Labeo rohita Methylmalonate-semialdehyde dehydrogenase [acylating] mitochondrial (ROHU_030053)

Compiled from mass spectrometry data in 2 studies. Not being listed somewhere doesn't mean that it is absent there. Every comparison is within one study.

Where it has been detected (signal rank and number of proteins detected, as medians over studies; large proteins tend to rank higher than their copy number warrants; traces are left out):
kidney: no. 180 of 820 (1 study)
intestine: no. 440 of 2000 (1 study)
kidney (Labeo rohita with Edwardsiella tarda): no. 300 of 660 (1 study)